**Cyp1a2 (Cytochrome P450 1A2), Rattus norvegicus**

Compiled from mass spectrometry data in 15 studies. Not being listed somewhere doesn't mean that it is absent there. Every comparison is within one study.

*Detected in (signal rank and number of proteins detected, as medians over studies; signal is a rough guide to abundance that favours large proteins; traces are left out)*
- liver [no. 680 of 3300 (13 studies, middle half 480 to 1100)]

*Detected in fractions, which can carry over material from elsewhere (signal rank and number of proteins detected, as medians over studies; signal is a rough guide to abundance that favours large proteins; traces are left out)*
- NCI-H358 cells in decellularized lung scaffold, extracellular matrix extract (Homo sapiens with Rattus norvegicus) [no. 66 of 3000 (1 study)]
- liver, microsomes [no. 260 of 5400 (1 study)]

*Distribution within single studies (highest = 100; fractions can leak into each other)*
- liver 100

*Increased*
- low-dose disulfiram vs control diet — liver of adult male Sprague-Dawley rats fed a standard diet — 2× (n=8)
- high-dose disulfiram vs control diet — liver of adult male Sprague-Dawley rats fed a standard diet — 1.8× (n=8)

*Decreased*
- pregnancy (day 18 of gestation) vs non-pregnant — liver of adult female Wistar rats — 2.4× (n=7)
- ZSF1 obese HFpEF vs WKY control — liver of rats — 3.1× (n=5)

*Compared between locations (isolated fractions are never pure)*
- brain vs liver — Rattus norvegicus — quantified only in liver (n=3)
- kidney vs liver — Rattus norvegicus — quantified only in liver (n=3)
- testis vs liver — Rattus norvegicus — quantified only in liver (n=3)